## PG 18:0_22:6

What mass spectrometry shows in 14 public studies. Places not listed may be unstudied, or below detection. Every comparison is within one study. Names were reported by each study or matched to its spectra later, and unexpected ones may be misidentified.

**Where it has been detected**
left ventricle (Homo sapiens)	2 studies
heart (Mus musculus)	2 studies
liver (Mus musculus)	2 studies
basal ganglia (Mus musculus)	2 studies
cerebellum (Mus musculus)	2 studies
cerebral cortex (Mus musculus)	2 studies
hippocampus (Mus musculus)	2 studies
hypothalamus (Mus musculus)	2 studies
medulla (Mus musculus)	2 studies
midbrain (Mus musculus)	2 studies
olfactory bulb (Mus musculus)	2 studies
pons (Mus musculus)	2 studies
thalamus (Mus musculus)	2 studies
iPSC-derived microglia (Homo sapiens)	1 study
HAP1 cells (Homo sapiens)	1 study
RCC4 cells (Homo sapiens)	1 study
brain (Mesocricetus auratus)	1 study
adrenal gland (Mus musculus)	1 study
brain (Mus musculus)	1 study
brown adipose tissue (Mus musculus)	1 study
eye (Mus musculus)	1 study
kidney (Mus musculus)	1 study
skeletal muscle (Mus musculus)	1 study
small intestine (Mus musculus)	1 study
lung airways (Mus musculus)	1 study
liver tumor (Mus musculus)	1 study
heart (Rattus norvegicus)	1 study
lung (Rattus norvegicus)	1 study

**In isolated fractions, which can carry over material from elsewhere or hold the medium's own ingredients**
heart, mitochondria (Mus musculus)	1 study

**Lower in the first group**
Fads2 knockout vs wild type [skeletal muscle of 8-10 week old male C57BL/6J mice]: 1.7x (n=3)

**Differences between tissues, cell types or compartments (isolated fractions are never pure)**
hippocampus vs cerebral cortex [brain regions of 92-week-old wild-type C57BL/6N mice]: 1.7x lower (n=16)